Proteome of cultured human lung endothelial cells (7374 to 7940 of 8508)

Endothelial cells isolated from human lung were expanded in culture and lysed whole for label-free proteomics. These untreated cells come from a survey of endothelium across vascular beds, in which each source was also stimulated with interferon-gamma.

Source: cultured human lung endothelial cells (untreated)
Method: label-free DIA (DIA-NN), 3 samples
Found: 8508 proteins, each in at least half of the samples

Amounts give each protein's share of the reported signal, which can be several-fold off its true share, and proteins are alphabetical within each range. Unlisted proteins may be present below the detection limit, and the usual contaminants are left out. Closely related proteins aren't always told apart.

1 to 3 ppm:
Gene	Name
ABAT	4-aminobutyrate aminotransferase, mitochondrial
ABCG1	ATP-binding cassette sub-family G member 1
ABHD13	Protein ABHD13
ABHD17A	Alpha/beta hydrolase domain-containing protein 17A
ABITRAM	Protein Abitram
ABRAXAS1	BRCA1-A complex subunit Abraxas 1
ACCS	1-aminocyclopropane-1-carboxylate synthase-like protein 1
ADAM23	Disintegrin and metalloproteinase domain-containing protein 23
ADAMTSL4	ADAMTS-like protein 4
ADAT1	tRNA-specific adenosine deaminase 1
ADAT2	tRNA-specific adenosine deaminase 2
ADCK1	AarF domain-containing protein kinase 1
ADCY3	Adenylate cyclase type 3
ADCY4	Adenylate cyclase type 4
ADCY9	Adenylate cyclase type 9
ADGRE5	Adhesion G protein-coupled receptor E5
ADPRM	Manganese-dependent ADP-ribose/CDP-alcohol diphosphatase
AFMID	Kynurenine formamidase
ALDH8A1	2-aminomuconic semialdehyde dehydrogenase
AMACR	Alpha-methylacyl-CoA racemase
AMPD3	AMP deaminase 3
ANGEL2	Protein angel homolog 2
ANKIB1	Ankyrin repeat and IBR domain-containing protein 1
ANKRD12	Ankyrin repeat domain-containing protein 12
ANKRD49	Ankyrin repeat domain-containing protein 49
AP1AR	AP-1 complex-associated regulatory protein
APC	Adenomatous polyposis coli protein
APEX2	DNA-(apurinic or apyrimidinic site) endonuclease 2
APPBP2	Amyloid protein-binding protein 2
AQP1	Aquaporin-1
ARHGAP4	Rho GTPase-activating protein 4
ARID3A	AT-rich interactive domain-containing protein 3A
ARL5A	ADP-ribosylation factor-like protein 5A
ARRDC3	Arrestin domain-containing protein 3
ART4	Ecto-ADP-ribosyltransferase 4
ASPHD2	Aspartate beta-hydroxylase domain-containing protein 2
ATRIP	ATR-interacting protein
AURKA	Aurora kinase A
AURKB	Aurora kinase B
B3GNT8	UDP-GlcNAc:betaGal beta-1,3-N-acetylglucosaminyltransferase 8
BACH1	Transcription regulator protein BACH1
BAIAP2L2	BAR/IMD domain-containing adapter protein 2-like 2
BANP	Protein BANP
BAZ2B	Bromodomain adjacent to zinc finger domain protein 2B
BBS1	BBSome complex member BBS1
BBS7	BBSome complex member BBS7
BCL9	B-cell CLL/lymphoma 9 protein
BLTP3A	Bridge-like lipid transfer protein family member 3A
BMI1	Polycomb complex protein BMI-1
BMP2	Bone morphogenetic protein 2
BRF1	Transcription factor IIIB 90 kDa subunit
BRPF3	Bromodomain and PHD finger-containing protein 3
BTBD2	BTB/POZ domain-containing protein 2
BTN3A3	Butyrophilin subfamily 3 member A3
BUB1B	Mitotic checkpoint serine/threonine-protein kinase BUB1 beta
C15orf39	Uncharacterized protein C15orf39
C16orf87	UPF0547 protein C16orf87
C1orf216	UPF0500 protein C1orf216
C1orf43	Protein C1orf43
C1QTNF3	Complement C1q tumor necrosis factor-related protein 3
C1RL	Complement C1r subcomponent-like protein
C4orf33	UPF0462 protein C4orf33
CALHM2	Calcium homeostasis modulator protein 2
CAMKK1	Calcium/calmodulin-dependent protein kinase kinase 1
CARMIL1	F-actin-uncapping protein LRRC16A
CBX6	Chromobox protein homolog 6
CBX8	Chromobox protein homolog 8
CCDC117	Coiled-coil domain-containing protein 117
CCDC149	Coiled-coil domain-containing protein 149
CCDC28A	Coiled-coil domain-containing protein 28A
CCDC80	Coiled-coil domain-containing protein 80
CCND3	G1/S-specific cyclin-D3
CCNL2	Cyclin-L2
CCSER2	Serine-rich coiled-coil domain-containing protein 2
CDA	Cytidine deaminase
CDC20	Cell division cycle protein 20 homolog
CDC45	Cell division control protein 45 homolog
CDCA8	Borealin
CDK5RAP2	CDK5 regulatory subunit-associated protein 2
CDKN2B	Cyclin-dependent kinase 4 inhibitor B
CDPF1	Cysteine-rich DPF motif domain-containing protein 1
CENPI	Centromere protein I
CEP120	Centrosomal protein of 120 kDa
CEP164	Centrosomal protein of 164 kDa
CEP290	Centrosomal protein of 290 kDa
CEP350	Centrosome-associated protein 350
CEP76	Centrosomal protein of 76 kDa
CFAP410	Cilia- and flagella-associated protein 410
CHD6	Chromodomain-helicase-DNA-binding protein 6
CHML	Rab proteins geranylgeranyltransferase component A 2
CHN2	Beta-chimaerin
CHST15	Carbohydrate sulfotransferase 15
CINP	Cyclin-dependent kinase 2-interacting protein
CKAP2	Cytoskeleton-associated protein 2
CLCN6	H(+)/Cl(-) exchange transporter 6
CLK2	Dual specificity protein kinase CLK2
CLMN	Calmin
CLN8	Protein CLN8
COL4A5	Collagen alpha-5(IV) chain
COQ5	2-methoxy-6-polyprenyl-1,4-benzoquinol methylase, mitochondrial
COQ8A	Atypical kinase COQ8A, mitochondrial
CPEB2	Cytoplasmic polyadenylation element-binding protein 2
CRYAB	Alpha-crystallin B chain
CSGALNACT1	Chondroitin sulfate N-acetylgalactosaminyltransferase 1
CTDSPL	CTD small phosphatase-like protein
CUL9	Cullin-9
CWC25	Pre-mRNA-splicing factor CWC25 homolog
CWF19L2	CWF19-like protein 2
CYTH3	Cytohesin-3
DACH1	Dachshund homolog 1
DALRD3	DALR anticodon-binding domain-containing protein 3
DCAF10	DDB1- and CUL4-associated factor 10
DDHD1	Phospholipase DDHD1
DDX60L	Probable ATP-dependent RNA helicase DDX60-like
DEF8	Differentially expressed in FDCP 8 homolog
DENND1A	DENN domain-containing protein 1A
DENND5B	DENN domain-containing protein 5B
DEPDC5	GATOR1 complex protein DEPDC5
DEPP1	Protein DEPP1
DGKE	Diacylglycerol kinase epsilon
DHDDS	Dehydrodolichyl diphosphate synthase complex subunit DHDDS
DIP2C	Disco-interacting protein 2 homolog C
DLL4	Delta-like protein 4
DNAJB5	DnaJ homolog subfamily B member 5
DNAJB9	DnaJ homolog subfamily B member 9
DOK3	Docking protein 3
DPH7	Diphthine methyltransferase
DROSHA	Ribonuclease 3
DSCC1	Sister chromatid cohesion protein DCC1
DSTYK	Dual serine/threonine and tyrosine protein kinase
DUSP4	Dual specificity protein phosphatase 4
DYRK1B	Dual specificity tyrosine-phosphorylation-regulated kinase 1B
EAPP	E2F-associated phosphoprotein
ECM1	Extracellular matrix protein 1
EDRF1	Erythroid differentiation-related factor 1
EEF1AKMT2	EEF1A lysine methyltransferase 2
EEF1AKMT4	EEF1A lysine methyltransferase 4
EGFR	Epidermal growth factor receptor
EIF4E3	Eukaryotic translation initiation factor 4E type 3
ENPP1	Ectonucleotide pyrophosphatase/phosphodiesterase family member 1
ENTPD6	Ectonucleoside triphosphate diphosphohydrolase 6
ENTR1	Endosome-associated-trafficking regulator 1
EPC1	Enhancer of polycomb homolog 1
ERBB2	Receptor tyrosine-protein kinase erbB-2
ERO1B	ERO1-like protein beta
ESRRA	Steroid hormone receptor ERR1
ETV3	ETS translocation variant 3
EXOC3L2	Exocyst complex component 3-like protein 2
FAM111B	Serine protease FAM111B
FAM151B	Protein FAM151B
FAM193A	Protein FAM193A
FAM83D	Protein FAM83D
FAT1	Protocadherin Fat 1
FBRS	Probable fibrosin-1
FBRSL1	Fibrosin-1-like protein
FBXO2	F-box only protein 2
FBXO6	F-box only protein 6
FBXO9	F-box only protein 9
FBXW2	F-box/WD repeat-containing protein 2
FBXW5	F-box/WD repeat-containing protein 5
FEM1B	Protein fem-1 homolog B
FEZ1	Fasciculation and elongation protein zeta-1
FGD6	FYVE, RhoGEF and PH domain-containing protein 6
FGFR1OP2	FGFR1 oncogene partner 2
FLRT3	Leucine-rich repeat transmembrane protein FLRT3
FNIP1	Folliculin-interacting protein 1
FOXC1	Forkhead box protein C1
FOXJ2	Forkhead box protein J2
FOXP4	Forkhead box protein P4
FRMD4B	FERM domain-containing protein 4B
FUNDC1	FUN14 domain-containing protein 1
FUT4	Alpha-(1,3)-fucosyltransferase 4
FZR1	Fizzy-related protein homolog
GANC	Neutral alpha-glucosidase C
GATA6	Transcription factor GATA-6
GATAD1	GATA zinc finger domain-containing protein 1
GCHFR	GTP cyclohydrolase 1 feedback regulatory protein
GINM1	Glycoprotein integral membrane protein 1
GIPC3	PDZ domain-containing protein GIPC3
GLB1L	Beta-galactosidase-1-like protein
GLCCI1	Glucocorticoid-induced transcript 1 protein
GLDC	Glycine dehydrogenase (decarboxylating), mitochondrial
GLYCTK	Glycerate kinase
GPAM	Glycerol-3-phosphate acyltransferase 1, mitochondrial
GPATCH1	G patch domain-containing protein 1
GPT2	Alanine aminotransferase 2
GSTCD	Glutathione S-transferase C-terminal domain-containing protein
GTF2A2	Transcription initiation factor IIA subunit 2
GTF2H2C	General transcription factor IIH subunit 2-like protein
GTPBP2	GTP-binding protein 2
GTSE1	G2 and S phase-expressed protein 1
GULP1	PTB domain-containing engulfment adapter protein 1
HACD4	Very-long-chain (3R)-3-hydroxyacyl-CoA dehydratase 4
HACE1	E3 ubiquitin-protein ligase HACE1
HDAC10	Polyamine deacetylase HDAC10
HDDC2	5'-deoxynucleotidase HDDC2
HECA	Headcase protein homolog
HELLS	Lymphoid-specific helicase
HERPUD2	Homocysteine-responsive endoplasmic reticulum-resident ubiquitin-like domain member 2 protein
HES1	Transcription factor HES-1
HEXD	Hexosaminidase D
HGFAC	Hepatocyte growth factor activator serine protease
HHEX	Hematopoietically-expressed homeobox protein HHEX
HIC1	Hypermethylated in cancer 1 protein
HOXD8	Homeobox protein Hox-D8
IBTK	Inhibitor of Bruton tyrosine kinase
ICE2	Little elongation complex subunit 2
IFNAR2	Interferon alpha/beta receptor 2
IFT88	Intraflagellar transport protein 88 homolog
IGFBP5	Insulin-like growth factor-binding protein 5
IKBKE	Inhibitor of nuclear factor kappa-B kinase subunit epsilon
IL13RA1	Interleukin-13 receptor subunit alpha-1
IL1RAP	Interleukin-1 receptor accessory protein
IL1RL1	Interleukin-1 receptor-like 1
IL33	Interleukin-33
INCENP	Inner centromere protein
ING1	Inhibitor of growth protein 1
ING3	Inhibitor of growth protein 3
INHBA	Inhibin beta A chain
INPP4B	Inositol polyphosphate 4-phosphatase type II
INPP5B	Type II inositol 1,4,5-trisphosphate 5-phosphatase
IRAK2	Interleukin-1 receptor-associated kinase-like 2
ITFG2	KICSTOR complex protein ITFG2
ITGB1BP1	Integrin beta-1-binding protein 1
JADE2	E3 ubiquitin-protein ligase Jade-2
JAK2	Tyrosine-protein kinase JAK2
KALRN	Kalirin
KANSL1	KAT8 regulatory NSL complex subunit 1
KANSL3	KAT8 regulatory NSL complex subunit 3
KAT14	Cysteine-rich protein 2-binding protein
KAT5	Histone acetyltransferase KAT5
KAT6A	Histone acetyltransferase KAT6A
KATNBL1	KATNB1-like protein 1
KBTBD11	Kelch repeat and BTB domain-containing protein 11
KCTD3	BTB/POZ domain-containing protein KCTD3
KDM1B	Lysine-specific histone demethylase 2
KDM6A	Lysine-specific demethylase 6A
KIAA0513	Uncharacterized protein KIAA0513
KIAA0930	Uncharacterized protein KIAA0930
KIF15	Kinesin-like protein KIF15
KIF20A	Kinesin-like protein KIF20A
KIF22	Kinesin-like protein KIF22
KIF7	Kinesin-like protein KIF7
KITLG	Kit ligand
KLF12	Krueppel-like factor 12
KLF13	Krueppel-like factor 13
KLF16	Krueppel-like factor 16
KLF2	Krueppel-like factor 2
KLF3	Krueppel-like factor 3
KLHDC2	Kelch domain-containing protein 2
KLHL24	Kelch-like protein 24
KLHL3	Kelch-like protein 3
L3MBTL2	Lethal(3)malignant brain tumor-like protein 2
LARP6	La-related protein 6
LENG9	Leukocyte receptor cluster member 9
LGALS3BP	Galectin-3-binding protein
LIMS2	LIM and senescent cell antigen-like-containing domain protein 2
LMTK2	Serine/threonine-protein kinase LMTK2
LRP5	Low-density lipoprotein receptor-related protein 5
LRP8	Low-density lipoprotein receptor-related protein 8
LRR1	Leucine-rich repeat protein 1
LRRC28	Leucine-rich repeat-containing protein 28
LY96	Lymphocyte antigen 96
LYST	Lysosomal-trafficking regulator
LZTS2	Leucine zipper putative tumor suppressor 2
MAGI3	Membrane-associated guanylate kinase, WW and PDZ domain-containing protein 3
MALT1	Mucosa-associated lymphoid tissue lymphoma translocation protein 1
MAML1	Mastermind-like protein 1
MAP3K6	Mitogen-activated protein kinase kinase kinase 6
MAPK8IP3	C-Jun-amino-terminal kinase-interacting protein 3
MARCHF7	E3 ubiquitin-protein ligase MARCHF7
MARK4	MAP/microtubule affinity-regulating kinase 4
MAST2	Microtubule-associated serine/threonine-protein kinase 2
MBD4	Methyl-CpG-binding domain protein 4
MBLAC1	Metallo-beta-lactamase domain-containing protein 1
MBTPS1	Membrane-bound transcription factor site-1 protease
MCRS1	Microspherule protein 1
MCTP1	Multiple C2 and transmembrane domain-containing protein 1
MCUR1	Mitochondrial calcium uniporter regulator 1
MDFIC	MyoD family inhibitor domain-containing protein
MED26	Mediator of RNA polymerase II transcription subunit 26
MEF2A/MEF2C/MEF2D	Myocyte-specific enhancer factor 2A
MEGF9	Multiple epidermal growth factor-like domains protein 9
MELTF	Melanotransferrin
METTL21A	Protein N-lysine methyltransferase METTL21A
METTL25	Probable methyltransferase-like protein 25
METTL8	tRNA N(3)-cytidine methyltransferase METTL8, mitochondrial
MFNG	Beta-1,3-N-acetylglucosaminyltransferase manic fringe
MFSD3	Major facilitator superfamily domain-containing protein 3
MIGA2	Mitoguardin 2
MINDY2	Ubiquitin carboxyl-terminal hydrolase MINDY-2
MIS12	Protein MIS12 homolog
MNT	Max-binding protein MNT
MPPE1	Metallophosphoesterase 1
MPV17L2	Mpv17-like protein 2
MRM2	rRNA methyltransferase 2, mitochondrial
MSL1	Male-specific lethal 1 homolog
MTFMT	Methionyl-tRNA formyltransferase, mitochondrial
MTNAP1	Mitochondrial nucleoid-associated protein 1
MTO1	5-taurinomethyluridine-[tRNA] synthase subunit MTO1, mitochondrial
NAF1	H/ACA ribonucleoprotein complex non-core subunit NAF1
NCR3LG1	Natural cytotoxicity triggering receptor 3 ligand 1
NDN	Necdin
NECTIN3	Nectin-3
NEIL2	Endonuclease 8-like 2
NEK1	Serine/threonine-protein kinase Nek1
NEURL4	Neuralized-like protein 4
NFE2L1	Endoplasmic reticulum membrane sensor NFE2L1
NFIA	Nuclear factor 1 A-type
NFIX	Nuclear factor 1 X-type
NFKBIL1	NF-kappa-B inhibitor-like protein 1
NIN	Ninein
NIPA1	Magnesium transporter NIPA1
NKIRAS1	NF-kappa-B inhibitor-interacting Ras-like protein 1
NLGN2	Neuroligin-2
NOTCH3	Neurogenic locus notch homolog protein 3
NOTCH4	Neurogenic locus notch homolog protein 4
NPRL2	GATOR1 complex protein NPRL2
NR2C1	Nuclear receptor subfamily 2 group C member 1
NRK	Nik-related protein kinase
NTHL1	Endonuclease III-like protein 1
NUDT11	Diphosphoinositol polyphosphate phosphohydrolase 3-beta
OAF	Out at first protein homolog
OBSL1	Obscurin-like protein 1
ODC1	Ornithine decarboxylase
OGFOD2	2-oxoglutarate and iron-dependent oxygenase domain-containing protein 2
OGFRL1	Opioid growth factor receptor-like protein 1
OPHN1	Oligophrenin-1
ORC1	Origin recognition complex subunit 1
ORMDL1	ORM1-like protein 1
OSMR	Oncostatin-M-specific receptor subunit beta
OXNAD1	Oxidoreductase NAD-binding domain-containing protein 1
PAFAH2	Platelet-activating factor acetylhydrolase 2, cytoplasmic
PAGR1	PAXIP1-associated glutamate-rich protein 1
PAOX	Peroxisomal N(1)-acetyl-spermine/spermidine oxidase
PARP16	Protein mono-ADP-ribosyltransferase PARP16
PASK	PAS domain-containing serine/threonine-protein kinase
PBX3	Pre-B-cell leukemia transcription factor 3
PCDHGB4/PCDHGB5	Protocadherin gamma-B4
PDCD1LG2	Programmed cell death 1 ligand 2
PDCD7	Programmed cell death protein 7
PDE4A/PDE4B/PDE4D	3',5'-cyclic-AMP phosphodiesterase 4A
PDE7B	3',5'-cyclic-AMP phosphodiesterase 7B
PEG10	Retrotransposon-derived protein PEG10
PEX10	Peroxisome biogenesis factor 10
PEX12	Peroxisome assembly protein 12
PHF12	PHD finger protein 12
PIBF1	Progesterone-induced-blocking factor 1
PIEZO2	Piezo-type mechanosensitive ion channel component 2
PIGH	Phosphatidylinositol N-acetylglucosaminyltransferase subunit H
PIK3CG	Phosphatidylinositol 4,5-bisphosphate 3-kinase catalytic subunit gamma isoform
PIK3IP1	Phosphoinositide-3-kinase-interacting protein 1
PIK3R2	Phosphatidylinositol 3-kinase regulatory subunit beta
PLA2R1	Secretory phospholipase A2 receptor
PLEKHA2	Pleckstrin homology domain-containing family A member 2
PLEKHA8	Pleckstrin homology domain-containing family A member 8
PLEKHB2	Pleckstrin homology domain-containing family B member 2
PLEKHH3	Pleckstrin homology domain-containing family H member 3
PLEKHJ1	Pleckstrin homology domain-containing family J member 1
PLXNA1	Plexin-A1
PMM1	Phosphomannomutase 1
PMS1	PMS1 protein homolog 1
POLI	DNA polymerase iota
PPP1R3E	Protein phosphatase 1 regulatory subunit 3E
PRC1	Protein regulator of cytokinesis 1
PRICKLE1	Prickle-like protein 1
PRMT6	Protein arginine N-methyltransferase 6
PRMT7	Protein arginine N-methyltransferase 7
PROS1	Vitamin K-dependent protein S
PROSER3	Proline and serine-rich protein 3
PRTFDC1	Phosphoribosyltransferase domain-containing protein 1
PTOV1	Prostate tumor-overexpressed gene 1 protein
PUSL1	tRNA pseudouridine synthase-like 1
PWWP2A	PWWP domain-containing protein 2A
PWWP3A	PWWP domain-containing DNA repair factor 3A
QSER1	Glutamine and serine-rich protein 1
R3HCC1L	Coiled-coil domain-containing protein R3HCC1L
RAB11FIP1	Rab11 family-interacting protein 1
RAD54L2	Helicase ARIP4
RALGAPA1	Ral GTPase-activating protein subunit alpha-1
RASGRP3	Ras guanyl-releasing protein 3
RBL2	Retinoblastoma-like protein 2
RBM23	Probable RNA-binding protein 23
RC3H2	Roquin-2
RELB	Transcription factor RelB
REST	RE1-silencing transcription factor
RFFL	E3 ubiquitin-protein ligase rififylin
RFTN2	Raftlin-2
RFX2	DNA-binding protein RFX2
RGPD5	RANBP2-like and GRIP domain-containing protein 5/6
RGS17	Regulator of G-protein signaling 17
RILPL2	RILP-like protein 2
RINL	Ras and Rab interactor-like protein
RMDN2	Regulator of microtubule dynamics protein 2
RND3	Rho-related GTP-binding protein RhoE
RNF10	E3 ubiquitin-protein ligase RNF10
RNF115	E3 ubiquitin-protein ligase RNF115
RNF187	E3 ubiquitin-protein ligase RNF187
RNF220	E3 ubiquitin-protein ligase RNF220
RNF5	E3 ubiquitin-protein ligase RNF5
RNPEPL1	Aminopeptidase RNPEPL1
ROGDI	Protein rogdi homolog
RPAIN	RPA-interacting protein
RUNX1	Runt-related transcription factor 1
RUSC1	AP-4 complex accessory subunit RUSC1
RWDD2B	RWD domain-containing protein 2B
RXRA/RXRB	Retinoic acid receptor RXR-alpha
S1PR3	Sphingosine 1-phosphate receptor 3
SAP30L	Histone deacetylase complex subunit SAP30L
SAYSD1	SAYSvFN domain-containing protein 1
SCAI	Protein SCAI
SCAP	Sterol regulatory element-binding protein cleavage-activating protein
SCAPER	S phase cyclin A-associated protein in the endoplasmic reticulum
SCUBE1	Signal peptide, CUB and EGF-like domain-containing protein 1
SECISBP2	Selenocysteine insertion sequence-binding protein 2
SENP7	Sentrin-specific protease 7
SERAC1	Protein SERAC1
SERGEF	Secretion-regulating guanine nucleotide exchange factor
SESN1	Sestrin-1
SETD1B	Histone-lysine N-methyltransferase SETD1B
SFT2D2	Vesicle transport protein SFT2B
SGCB	Beta-sarcoglycan
SHB	SH2 domain-containing adapter protein B
SHCBP1	SHC SH2 domain-binding protein 1
SIK2	Serine/threonine-protein kinase SIK2
SIKE1	Suppressor of IKBKE 1
SINHCAF	SIN3-HDAC complex-associated factor
SIPA1L2	Signal-induced proliferation-associated 1-like protein 2
SLC25A30	Kidney mitochondrial carrier protein 1
SLC25A35	Solute carrier family 25 member 35
SLC25A44	Solute carrier family 25 member 44
SLC30A5	Proton-coupled zinc antiporter SLC30A5
SLC35D2	Nucleotide sugar transporter SLC35D2
SLC35E2B	Solute carrier family 35 member E2B
SLC38A5	Sodium-coupled neutral amino acid transporter 5
SLC39A1	Zinc transporter ZIP1
SLC41A3	Solute carrier family 41 member 3
SLC5A6	Sodium-dependent multivitamin transporter
SLC9A7	Sodium/hydrogen exchanger 7
SLITRK4	SLIT and NTRK-like protein 4
SMCR8	Guanine nucleotide exchange protein SMCR8
SMPD2	Sphingomyelin phosphodiesterase 2
SMPDL3A	Cyclic GMP-AMP phosphodiesterase SMPDL3A
SMUG1	Single-strand selective monofunctional uracil DNA glycosylase
SNRNP48	U11/U12 small nuclear ribonucleoprotein 48 kDa protein
SNTB1	Beta-1-syntrophin
SNX16	Sorting nexin-16
SNX25	Sorting nexin-25
SOS2	Son of sevenless homolog 2
SP2	Transcription factor Sp2
SPAG5	Sperm-associated antigen 5
SPATA18	Mitochondria-eating protein
SPATA2L	Spermatogenesis-associated protein 2-like protein
SPECC1	Cytospin-B
SPON1	Spondin-1
SPOP	Speckle-type POZ protein
SPRY4	Protein sprouty homolog 4
SSBP4	Single-stranded DNA-binding protein 4
STARD3	StAR-related lipid transfer protein 3
STARD4	StAR-related lipid transfer protein 4
SUDS3	Sin3 histone deacetylase corepressor complex component SDS3
SULF1	Extracellular sulfatase Sulf-1
SUPT3H	Transcription initiation protein SPT3 homolog
TAB3	TGF-beta-activated kinase 1 and MAP3K7-binding protein 3
TACC3	Transforming acidic coiled-coil-containing protein 3
TADA2B	Transcriptional adapter 2-beta
TAF3	Transcription initiation factor TFIID subunit 3
TAPT1	Transmembrane anterior posterior transformation protein 1 homolog
TASOR2	Protein TASOR 2
TBC1D12	TBC1 domain family member 12
TBC1D25	TBC1 domain family member 25
TBC1D30	TBC1 domain family member 30
TBKBP1	TANK-binding kinase 1-binding protein 1
TBXAS1	Thromboxane-A synthase
TCEA2	Transcription elongation factor A protein 2
TCEAL9	Transcription elongation factor A protein-like 9
TCF7L1	Transcription factor 7-like 1
THAP4	Peroxynitrite isomerase THAP4
TLE2	Transducin-like enhancer protein 2
TLE4	Transducin-like enhancer protein 4
TLK1	Serine/threonine-protein kinase tousled-like 1
TLR4	Toll-like receptor 4
TMCC1	Transmembrane and coiled-coil domains protein 1
TMEM106A	Transmembrane protein 106A
TMEM115	Transmembrane protein 115
TMEM120B	Transmembrane protein 120B
TMEM127	Transmembrane protein 127
TMEM135	Transmembrane protein 135
TMEM248	Transmembrane protein 248
TMEM260	Protein O-mannosyl-transferase TMEM260
TMEM94	Transmembrane protein 94
TMOD1	Tropomodulin-1
TNFAIP8	Tumor necrosis factor alpha-induced protein 8
TOMM7	Mitochondrial import receptor subunit TOM7 homolog
TOP3A	DNA topoisomerase 3-alpha
TPCN1	Two pore channel protein 1
TPCN2	Two pore channel protein 2
TPGS1	Tubulin polyglutamylase complex subunit 1
TRAF3IP1	TRAF3-interacting protein 1
TRAF3IP2	E3 ubiquitin ligase TRAF3IP2
TRAK2	Trafficking kinesin-binding protein 2
TRIM68	E3 ubiquitin-protein ligase TRIM68
TRMT44	Probable tRNA (uracil-O(2)-)-methyltransferase
TRNAU1AP	tRNA selenocysteine 1-associated protein 1
TSPAN5	Tetraspanin-5
TTC33	Tetratricopeptide repeat protein 33
TTC39B	Tetratricopeptide repeat protein 39B
TTC39C	Tetratricopeptide repeat protein 39C
TTF1	Transcription termination factor 1
TTF2	Transcription termination factor 2
TUSC1	Tumor suppressor candidate gene 1 protein
TWNK	Twinkle mtDNA helicase
TXNRD3	Thioredoxin reductase 3
TYMP	Thymidine phosphorylase
TYW1	S-adenosyl-L-methionine-dependent tRNA 4-demethylwyosine synthase TYW1
UBASH3A	Ubiquitin-associated and SH3 domain-containing protein A
UBE2E2	Ubiquitin-conjugating enzyme E2 E2
UBXN8	UBX domain-containing protein 8
UCK1	Uridine-cytidine kinase 1
UNKL	Putative E3 ubiquitin-protein ligase UNKL
UQCC3	Ubiquinol-cytochrome-c reductase complex assembly factor 3
USHBP1	Harmonin-binding protein USHBP1
USP31	Ubiquitin carboxyl-terminal hydrolase 31
USP38	Ubiquitin carboxyl-terminal hydrolase 38
VPS13B	Intermembrane lipid transfer protein VPS13B
VPS72	Vacuolar protein sorting-associated protein 72 homolog
VSIG10	V-set and immunoglobulin domain-containing protein 10
WDCP	WD repeat and coiled-coil-containing protein
WDR24	GATOR2 complex protein WDR24
WDR35	WD repeat-containing protein 35
WDR41	WD repeat-containing protein 41
WDSUB1	WD repeat, SAM and U-box domain-containing protein 1
WRAP73	WD repeat-containing protein WRAP73
WRN	Bifunctional 3'-5' exonuclease/ATP-dependent helicase WRN
WWP1	NEDD4-like E3 ubiquitin-protein ligase WWP1
XPR1	Solute carrier family 53 member 1
YIPF1	Protein YIPF1
YJU2B	Probable splicing factor YJU2B
ZBTB1	Zinc finger and BTB domain-containing protein 1
ZBTB11	Zinc finger and BTB domain-containing protein 11
ZBTB38	Zinc finger and BTB domain-containing protein 38
ZBTB40	Zinc finger and BTB domain-containing protein 40
ZCCHC24	Zinc finger CCHC domain-containing protein 24
ZCCHC4	rRNA N(6)-adenosine-methyltransferase ZCCHC4
ZDHHC12	Palmitoyltransferase ZDHHC12
ZFAND5	AN1-type zinc finger protein 5
ZFP64	Zinc finger protein 64
ZHX1	Zinc fingers and homeoboxes protein 1
ZHX2	Zinc fingers and homeoboxes protein 2
ZKSCAN8	Zinc finger protein with KRAB and SCAN domains 8
ZMYM1	Zinc finger MYM-type protein 1
ZNF358	Zinc finger protein 358
ZNF362	Zinc finger protein 362
ZNF444	Zinc finger protein 444
ZNF48	Zinc finger protein 48
ZNF511	Zinc finger protein 511
ZNF526	Zinc finger protein 526
ZNF608	Zinc finger protein 608
ZNF627	Zinc finger protein 627
ZNF644	Zinc finger protein 644
ZNF668	Zinc finger protein 668
ZNF701	Zinc finger protein 701
ZNF740	Zinc finger protein 740
ZNF768	Zinc finger protein 768
ZNF770	Zinc finger protein 770
ZNF792	Zinc finger protein 792
ZRSR2P1/ZRSR2	U2 small nuclear ribonucleoprotein auxiliary factor 35 kDa subunit-related protein 1